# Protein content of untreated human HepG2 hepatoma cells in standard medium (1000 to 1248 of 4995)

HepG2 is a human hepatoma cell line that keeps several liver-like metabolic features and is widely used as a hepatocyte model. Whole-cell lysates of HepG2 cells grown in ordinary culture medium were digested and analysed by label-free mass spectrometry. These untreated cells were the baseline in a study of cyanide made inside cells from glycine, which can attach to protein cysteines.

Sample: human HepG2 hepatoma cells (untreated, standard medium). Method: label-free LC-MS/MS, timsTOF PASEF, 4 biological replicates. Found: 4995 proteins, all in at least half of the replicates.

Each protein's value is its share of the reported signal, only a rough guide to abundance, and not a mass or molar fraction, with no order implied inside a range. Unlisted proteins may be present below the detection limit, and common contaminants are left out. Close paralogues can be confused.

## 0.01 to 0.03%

| gene | accession | protein name |
| --- | --- | --- |
| ACADM | P11310 | Medium-chain specific acyl-CoA dehydrogenase, mitochondrial |
| ACO1 | P21399 | Cytoplasmic aconitate hydratase |
| ACOT1 | Q86TX2 | Acyl-coenzyme A thioesterase 1 |
| ACSS2 | Q9NR19 | Acetyl-coenzyme A synthetase, cytoplasmic |
| ACSS3 | Q9H6R3 | Acyl-CoA synthetase short-chain family member 3, mitochondrial |
| ACTR1A | P61163 | Alpha-centractin |
| ADD1 | P35611 | Alpha-adducin |
| ADSL | P30566 | Adenylosuccinate lyase |
| ADSS2 | P30520 | Adenylosuccinate synthetase isozyme 2 |
| AGT | P01019 | Angiotensinogen |
| AK1 | P00568 | Adenylate kinase isoenzyme 1 |
| AKAP1 | Q92667 | A-kinase anchor protein 1, mitochondrial |
| AKAP9 | Q99996 | A-kinase anchor protein 9 |
| AKR1B1 | P15121 | Aldo-keto reductase family 1 member B1 |
| ALDH5A1 | P51649 | Succinate-semialdehyde dehydrogenase, mitochondrial |
| ANKRD17 | O75179 | Ankyrin repeat domain-containing protein 17 |
| ANPEP | P15144 | Aminopeptidase N |
| API5 | Q9BZZ5 | Apoptosis inhibitor 5 |
| ARFGAP1 | Q8N6T3 | ADP-ribosylation factor GTPase-activating protein 1 |
| ARFGAP2 | Q8N6H7 | ADP-ribosylation factor GTPase-activating protein 2 |
| ARPC5 | O15511 | Actin-related protein 2/3 complex subunit 5 |
| ARPC5L | Q9BPX5 | Actin-related protein 2/3 complex subunit 5-like protein |
| ASAH1 | Q13510 | Acid ceramidase |
| ASF1A | Q9Y294 | Histone chaperone ASF1A |
| ASGR2 | P07307 | Asialoglycoprotein receptor 2 |
| ATP5MF | P56134 | ATP synthase F(0) complex subunit f, mitochondrial |
| BAG6 | P46379 | Large proline-rich protein BAG6 |
| BANF1 | O75531 | Barrier-to-autointegration factor |
| BPNT1 | O95861 | 3'(2'),5'-bisphosphate nucleotidase 1 |
| C3 | P01024 | Complement C3 |
| CAPNS1 | P04632 | Calpain small subunit 1 |
| CENPV | Q7Z7K6 | Centromere protein V |
| CES2 | O00748 | Cocaine esterase |
| CIRBP | Q14011 | Cold-inducible RNA-binding protein |
| CNBP | P62633 | CCHC-type zinc finger nucleic acid binding protein |
| COPS3 | Q9UNS2 | COP9 signalosome complex subunit 3 |
| CORO1B | Q9BR76 | Coronin-1B |
| COX4I1 | P13073 | Cytochrome c oxidase subunit 4 isoform 1, mitochondrial |
| COX7A2 | P14406 | Cytochrome c oxidase subunit 7A2, mitochondrial |
| CPD | O75976 | Carboxypeptidase D |
| CPNE3 | O75131 | Copine-3 |
| CPSF7 | Q8N684 | Cleavage and polyadenylation specificity factor subunit 7 |
| CRKL | P46109 | Crk-like protein |
| CSNK2A2 | P19784 | Casein kinase II subunit alpha' |
| CTNNA1 | P35221 | Catenin alpha-1 |
| DAG1 | Q14118 | Dystroglycan 1 |
| DDX18 | Q9NVP1 | ATP-dependent RNA helicase DDX18 |
| DDX19A | Q9NUU7 | ATP-dependent RNA helicase DDX19A |
| DFFA | O00273 | DNA fragmentation factor subunit alpha |
| DHCR24 | Q15392 | Delta(24)-sterol reductase |
| DNAJA2 | O60884 | DnaJ homolog subfamily A member 2 |
| DNAJC3 | Q13217 | DnaJ homolog subfamily C member 3 |
| DNAJC7 | Q99615 | DnaJ homolog subfamily C member 7 |
| DNPH1 | O43598 | 5-hydroxymethyl-dUMP N-hydrolase |
| DSP | P15924 | Desmoplakin |
| DTYMK | P23919 | Thymidylate kinase |
| DUSP3 | P51452 | Dual specificity protein phosphatase 3 |
| DYNC1H1 | Q14204 | Cytoplasmic dynein 1 heavy chain 1 |
| EEA1 | Q15075 | Early endosome antigen 1 |
| EEF1E1 | O43324 | Eukaryotic translation elongation factor 1 epsilon-1 |
| EIF2A | Q9BY44 | Eukaryotic translation initiation factor 2A |
| EIF2S1 | P05198 | Eukaryotic translation initiation factor 2 subunit 1 |
| EIF3L | Q9Y262 | Eukaryotic translation initiation factor 3 subunit L |
| EIF4E | P06730 | Eukaryotic translation initiation factor 4E |
| ENOPH1 | Q9UHY7 | Enolase-phosphatase E1 |
| ENPP1 | P22413 | Ectonucleotide pyrophosphatase/phosphodiesterase family member 1 |
| EPS8L2 | Q9H6S3 | Epidermal growth factor receptor kinase substrate 8-like protein 2 |
| ERO1A | Q96HE7 | ERO1-like protein alpha |
| EXOC4 | Q96A65 | Exocyst complex component 4 |
| FARSA | Q9Y285 | Phenylalanine--tRNA ligase alpha subunit |
| FARSB | Q9NSD9 | Phenylalanine--tRNA ligase beta subunit |
| FIP1L1 | Q6UN15 | Pre-mRNA 3'-end-processing factor FIP1 |
| FKBP5 | Q13451 | Peptidyl-prolyl cis-trans isomerase FKBP5 |
| FTO | Q9C0B1 | Alpha-ketoglutarate-dependent dioxygenase FTO |
| FUBP3 | Q96I24 | Far upstream element-binding protein 3 |
| GCLC | P48506 | Glutamate--cysteine ligase catalytic subunit |
| GCN1 | Q92616 | Stalled ribosome sensor GCN1 |
| GFUS | Q13630 | GDP-L-fucose synthase |
| GLUL | P15104 | Glutamine synthetase |
| GMFB | P60983 | Glia maturation factor beta |
| GNAI2 | P04899 | Guanine nucleotide-binding protein G(i) subunit alpha-2 |
| GNAI3 | P08754 | Guanine nucleotide-binding protein G(i) subunit alpha-3 |
| GPD1 | P21695 | Glycerol-3-phosphate dehydrogenase [NAD(+)], cytoplasmic |
| GRWD1 | Q9BQ67 | Glutamate-rich WD repeat-containing protein 1 |
| GSN | P06396 | Gelsolin |
| GSTM3 | P21266 | Glutathione S-transferase Mu 3 |
| GTF2F1 | P35269 | General transcription factor IIF subunit 1 |
| GTF2I | P78347 | General transcription factor II-I |
| GTPBP4 | Q9BZE4 | GTP-binding protein 4 |
| H1-2 | P16403 | Histone H1.2 |
| HACD3 | Q9P035 | Very-long-chain (3R)-3-hydroxyacyl-CoA dehydratase 3 |
| HAGH | Q16775 | Hydroxyacylglutathione hydrolase, mitochondrial |
| HEXIM1 | O94992 | Protein HEXIM1 |
| HIBADH | P31937 | 3-hydroxyisobutyrate dehydrogenase, mitochondrial |
| HNF4A | P41235 | Hepatocyte nuclear factor 4-alpha |
| HNRNPH2 | P55795 | Heterogeneous nuclear ribonucleoprotein H2 |
| HNRNPUL1 | Q9BUJ2 | Heterogeneous nuclear ribonucleoprotein U-like protein 1 |
| HYPK | Q9NX55 | Huntingtin-interacting protein K |
| IARS1 | P41252 | Isoleucine--tRNA ligase, cytoplasmic |
| IARS2 | Q9NSE4 | Isoleucine--tRNA ligase, mitochondrial |
| IDE | P14735 | Insulin-degrading enzyme |
| IGF2BP2 | Q9Y6M1 | Insulin-like growth factor 2 mRNA-binding protein 2 |
| IGF2R | P11717 | Cation-independent mannose-6-phosphate receptor |
| ILKAP | Q9H0C8 | Integrin-linked kinase-associated serine/threonine phosphatase 2C |
| IPO7 | O95373 | Importin-7 |
| ISOC1 | Q96CN7 | Isochorismatase domain-containing protein 1 |
| ISOC2 | Q96AB3 | Isochorismatase domain-containing protein 2 |
| KTN1 | Q86UP2 | Kinectin |
| LMAN2 | Q12907 | Vesicular integral-membrane protein VIP36 |
| LMNA | P02545 | Prelamin-A/C |
| LMO7 | Q8WWI1 | LIM domain only protein 7 |
| LSM8 | O95777 | U6 snRNA-associated Sm-like protein LSm8 |
| LTA4H | P09960 | Leukotriene A-4 hydrolase |
| LYAR | Q9NX58 | Cell growth-regulating nucleolar protein |
| MAPK4 | P31152 | Mitogen-activated protein kinase 4 |
| MAT2A | P31153 | S-adenosylmethionine synthase isoform type-2 |
| MCM2 | P49736 | DNA replication licensing factor MCM2 |
| MCM5 | P33992 | DNA replication licensing factor MCM5 |
| METAP2 | P50579 | Methionine aminopeptidase 2 |
| MRPL44 | Q9H9J2 | Large ribosomal subunit protein mL44 |
| MRPL50 | Q8N5N7 | Large ribosomal subunit protein mL50 |
| MRPS9 | P82933 | Small ribosomal subunit protein uS9m |
| MT-CO2 | P00403 | Cytochrome c oxidase subunit 2 |
| MTHFD2 | P13995 | Bifunctional methylenetetrahydrofolate dehydrogenase/cyclohydrolase, mitochondrial |
| MUC16 | Q8WXI7 | Mucin-16 |
| MYG1 | Q9HB07 | MYG1 exonuclease |
| NDUFA4 | O00483 | Cytochrome c oxidase subunit NDUFA4 |
| NDUFAF2 | Q8N183 | NADH dehydrogenase [ubiquinone] 1 alpha subcomplex assembly factor 2 |
| NDUFB10 | O96000 | NADH dehydrogenase [ubiquinone] 1 beta subcomplex subunit 10 |
| NDUFB4 | O95168 | NADH dehydrogenase [ubiquinone] 1 beta subcomplex subunit 4 |
| NDUFV1 | P49821 | NADH dehydrogenase [ubiquinone] flavoprotein 1, mitochondrial |
| NFU1 | Q9UMS0 | NFU1 iron-sulfur cluster scaffold homolog, mitochondrial |
| NSUN2 | Q08J23 | RNA cytosine C(5)-methyltransferase NSUN2 |
| NUBP1 | P53384 | Cytosolic Fe-S cluster assembly factor NUBP1 |
| NUBP2 | Q9Y5Y2 | Cytosolic Fe-S cluster assembly factor NUBP2 |
| NUCB1 | Q02818 | Nucleobindin-1 |
| NUP62 | P37198 | Nuclear pore glycoprotein p62 |
| NUP88 | Q99567 | Nuclear pore complex protein Nup88 |
| NXN | Q6DKJ4 | Nucleoredoxin |
| OAT | P04181 | Ornithine aminotransferase, mitochondrial |
| OGFOD1 | Q8N543 | Prolyl 3-hydroxylase OGFOD1 |
| PABPC3 | Q9H361 | Polyadenylate-binding protein 3 |
| PACSIN3 | Q9UKS6 | Protein kinase C and casein kinase substrate in neurons protein 3 |
| PAFAH1B1 | P43034 | Platelet-activating factor acetylhydrolase IB subunit beta |
| PALLD | Q8WX93 | Palladin |
| PARP1 | P09874 | Poly [ADP-ribose] polymerase 1 |
| PC | P11498 | Pyruvate carboxylase, mitochondrial |
| PCMT1 | P22061 | Protein-L-isoaspartate(D-aspartate) O-methyltransferase |
| PCYOX1 | Q9UHG3 | Prenylcysteine oxidase 1 |
| PDE4DIP | Q5VU43 | Myomegalin |
| PECR | Q9BY49 | Peroxisomal trans-2-enoyl-CoA reductase |
| PEPD | P12955 | Xaa-Pro dipeptidase |
| PFDN1 | O60925 | Prefoldin subunit 1 |
| PFDN6 | O15212 | Prefoldin subunit 6 |
| PFN2 | P35080 | Profilin-2 |
| PIN1 | Q13526 | Peptidyl-prolyl cis-trans isomerase NIMA-interacting 1 |
| PITPNA | Q00169 | Phosphatidylinositol transfer protein alpha isoform |
| PITPNB | P48739 | Phosphatidylinositol transfer protein beta isoform |
| PKP4 | Q99569 | Plakophilin-4 |
| PLCG1 | P19174 | 1-phosphatidylinositol 4,5-bisphosphate phosphodiesterase gamma-1 |
| PLOD1 | Q02809 | Procollagen-lysine,2-oxoglutarate 5-dioxygenase 1 |
| PMM2 | O15305 | Phosphomannomutase 2 |
| POFUT1 | Q9H488 | GDP-fucose protein O-fucosyltransferase 1 |
| POLE3 | Q9NRF9 | DNA polymerase epsilon subunit 3 |
| POLR1G | O15446 | DNA-directed RNA polymerase I subunit RPA34 |
| POLR2E | P19388 | DNA-directed RNA polymerases I, II, and III subunit RPABC1 |
| PPIG | Q13427 | Peptidyl-prolyl cis-trans isomerase G |
| PPIL1 | Q9Y3C6 | Peptidyl-prolyl cis-trans isomerase-like 1 |
| PPME1 | Q9Y570 | Protein phosphatase methylesterase 1 |
| PPP1R14B | Q96C90 | Protein phosphatase 1 regulatory subunit 14B |
| PPP5C | P53041 | Serine/threonine-protein phosphatase 5 |
| PREB | Q9HCU5 | Guanine nucleotide-exchange factor SEC12 |
| PRKAR2A | P13861 | cAMP-dependent protein kinase type II-alpha regulatory subunit |
| PRKRA | O75569 | Interferon-inducible double-stranded RNA-dependent protein kinase activator A |
| PRPF40A | O75400 | Pre-mRNA-processing factor 40 homolog A |
| PRPSAP1 | Q14558 | Phosphoribosyl pyrophosphate synthase-associated protein 1 |
| PSMD12 | O00232 | 26S proteasome non-ATPase regulatory subunit 12 |
| PTK7 | Q13308 | Inactive tyrosine-protein kinase 7 |
| PTPA | Q15257 | Serine/threonine-protein phosphatase 2A activator |
| PTRH2 | Q9Y3E5 | Peptidyl-tRNA hydrolase 2, mitochondrial |
| PYCR2 | Q96C36 | Pyrroline-5-carboxylate reductase 2 |
| RAB18 | Q9NP72 | Ras-related protein Rab-18 |
| RBBP9 | O75884 | Serine hydrolase RBBP9 |
| RBM10 | P98175 | RNA-binding protein 10 |
| RBM4 | Q9BWF3 | RNA-binding protein 4 |
| RDX | P35241 | Radixin |
| RPE | Q96AT9 | Ribulose-phosphate 3-epimerase |
| RPL28 | P46779 | Large ribosomal subunit protein eL28 |
| RRP12 | Q5JTH9 | RRP12-like protein |
| S100A11 | P31949 | Protein S100-A11 |
| SCD | O00767 | Stearoyl-CoA desaturase |
| SDF2L1 | Q9HCN8 | Stromal cell-derived factor 2-like protein 1 |
| SDHB | P21912 | Succinate dehydrogenase [ubiquinone] iron-sulfur subunit, mitochondrial |
| SEC24C | P53992 | Protein transport protein Sec24C |
| SEPHS1 | P49903 | Selenide, water dikinase 1 |
| SEPTIN9 | Q9UHD8 | Septin-9 |
| SERPINB6 | P35237 | Serpin B6 |
| SF3B6 | Q9Y3B4 | Splicing factor 3B subunit 6 |
| SIK3 | Q9Y2K2 | Serine/threonine-protein kinase SIK3 |
| SLC25A10 | Q9UBX3 | Mitochondrial dicarboxylate carrier |
| SLC25A13 | Q9UJS0 | Electrogenic aspartate/glutamate antiporter SLC25A13, mitochondrial |
| SLC38A2 | Q96QD8 | Sodium-coupled neutral amino acid symporter 2 |
| SNRPC | P09234 | U1 small nuclear ribonucleoprotein C |
| SNRPGP15 | A8MWD9 | Putative small nuclear ribonucleoprotein G-like protein 15 |
| SNX2 | O60749 | Sorting nexin-2 |
| SNX6 | Q9UNH7 | Sorting nexin-6 |
| SON | P18583 | Protein SON |
| SPEG | Q15772 | Striated muscle preferentially expressed protein kinase |
| SRC | P12931 | Proto-oncogene tyrosine-protein kinase Src |
| SRM | P19623 | Spermidine synthase |
| SRP19 | P09132 | Signal recognition particle 19 kDa protein |
| SRP54 | P61011 | Signal recognition particle subunit SRP54 |
| SRP68 | Q9UHB9 | Signal recognition particle subunit SRP68 |
| SRSF10 | O75494 | Serine/arginine-rich splicing factor 10 |
| SRSF9 | Q13242 | Serine/arginine-rich splicing factor 9 |
| STARD10 | Q9Y365 | START domain-containing protein 10 |
| STT3A | P46977 | Dolichyl-diphosphooligosaccharide--protein glycosyltransferase subunit STT3A |
| SULT1A1 | P50225 | Sulfotransferase 1A1 |
| SUPT6H | Q7KZ85 | Transcription elongation factor SPT6 |
| SYF2 | O95926 | Pre-mRNA-splicing factor SYF2 |
| TACO1 | Q9BSH4 | Translational activator of cytochrome c oxidase 1 |
| TAGLN2 | P37802 | Transgelin-2 |
| TCEA1 | P23193 | Transcription elongation factor A protein 1 |
| TFG | Q92734 | Protein TFG |
| THOP1 | P52888 | Thimet oligopeptidase |
| TIMM13 | Q9Y5L4 | Mitochondrial import inner membrane translocase subunit Tim13 |
| TM9SF4 | Q92544 | Transmembrane 9 superfamily member 4 |
| TMEM263 | Q8WUH6 | Transmembrane protein 263 |
| TMOD3 | Q9NYL9 | Tropomodulin-3 |
| TMX1 | Q9H3N1 | Thioredoxin-related transmembrane protein 1 |
| TNPO1 | Q92973 | Transportin-1 |
| TOMM70 | O94826 | Mitochondrial import receptor subunit TOM70 |
| TP53I3 | Q53FA7 | Quinone oxidoreductase PIG3 |
| TRA2A | Q13595 | Transformer-2 protein homolog alpha |
| TRIM25 | Q14258 | E3 ubiquitin/ISG15 ligase TRIM25 |
| TSNAX | Q99598 | Translin-associated protein X |
| TTC1 | Q99614 | Tetratricopeptide repeat protein 1 |
| TXN2 | Q99757 | Thioredoxin, mitochondrial |
| U2SURP | O15042 | U2 snRNP-associated SURP motif-containing protein |
| UBAP2L | Q14157 | Ubiquitin-associated protein 2-like |
| UBE2D3 | P61077 | Ubiquitin-conjugating enzyme E2 D3 |
| UBE2V1 | Q13404 | Ubiquitin-conjugating enzyme E2 variant 1 |
| UBFD1 | O14562 | Ubiquitin domain-containing protein UBFD1 |
| UFM1 | P61960 | Ubiquitin-fold modifier 1 |
| UMPS | P11172 | Uridine 5'-monophosphate synthase |
| USO1 | O60763 | General vesicular transport factor p115 |
| VWA8 | A3KMH1 | von Willebrand factor A domain-containing protein 8 |
| XYLB | O75191 | Xylulose kinase |
| ZC3H15 | Q8WU90 | Zinc finger CCCH domain-containing protein 15 |